Cytosolic metabolites of mouse bone marrow mesenchymal stem cells under hypoxia versus normoxia

Mouse bone marrow mesenchymal stem cells were kept for seven days either in low oxygen or at atmospheric oxygen. The cytosol was then released with digitonin and profiled by HILIC LC-MS. The study proposes that transport of acetyl units from mitochondria to the cytosol is sensitive to oxygen and shapes the histone acetylation that these stem cells need to form bone.

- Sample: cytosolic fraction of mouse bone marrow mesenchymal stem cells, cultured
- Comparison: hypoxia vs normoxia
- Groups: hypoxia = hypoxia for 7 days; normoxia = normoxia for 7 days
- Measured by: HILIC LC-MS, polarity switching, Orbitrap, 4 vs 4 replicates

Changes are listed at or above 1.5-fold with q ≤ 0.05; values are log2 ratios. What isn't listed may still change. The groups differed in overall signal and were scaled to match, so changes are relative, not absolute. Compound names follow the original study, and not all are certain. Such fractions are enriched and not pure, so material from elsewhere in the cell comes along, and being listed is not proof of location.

Of 153 compounds tested, 9 were higher and 34 lower in “hypoxia” than in “normoxia”.

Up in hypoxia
compound,log2 fold change,consistent replicates
Sphinganine,+2.3,4/4
Guanosine,+2.3,4/4
PC 16:0_16:0,+1.9,4/4
Disaccharide,+1.9,4/4
UDP-glucose,+1.8,4/4
Choline,+1.8,4/4
AMP,+1.7,4/4
Glutamine,+1.7,4/4
Phosphocholine,+1.7,4/4

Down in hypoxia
compound,log2 fold change,consistent replicates
CAR 4:0;OH,-2.8,4/4
4-Imidazolone-5-propionic acid,-2.5,4/4
Hypoxanthine,-1.6,4/4
7-Methylguanine,-1.6,4/4
Cysteinylglycine,-1.5,4/4
4-Hydroxyphenyllactic acid,-1.5,4/4
Glutathione disulfide,-1.5,4/4
Carnosine,-1.4,4/4
IMP,-1.4,4/4
Ophthalmic acid,-1.3,4/4
Thiamine,-1.2,4/4
Betaine,-1.1,4/4
Glutathione,-1.1,4/4
Argininosuccinic acid,-1.0,4/4
CAR 2:0,-1.0,4/4
Deoxyuridine,-1.0,4/4
gamma-Glutamylglutamic acid,-1.0,4/4
CAR 3:0,-1.0,4/4
Citrulline,-0.9,4/4
N-Acetylhistidine,-0.9,4/4
Lactic acid,-0.8,4/4
Pyroglutamic acid,-0.8,4/4
Histidine,-0.8,4/4
Homoarginine,-0.8,4/4
gamma-Glutamylglycine,-0.8,4/4
Pseudouridine,-0.7,4/4
Proline,-0.7,4/4
Targinine,-0.7,4/4
Threonine,-0.6,4/4

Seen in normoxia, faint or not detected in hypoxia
name,replicates detected
Homocitrulline,4/4
Orotic acid,4/4
CDP-ethanolamine,4/4
5-Hydroxyindoleacetic acid,4/4
NADPH,4/4

In hypoxic cytosol, reduced glutathione, glutathione disulfide, cysteinylglycine and ophthalmic acid are all lower. Choline, phosphocholine and PC 16:0_16:0 are higher. The fraction comes from a rapid digitonin release and may carry some material from organelles.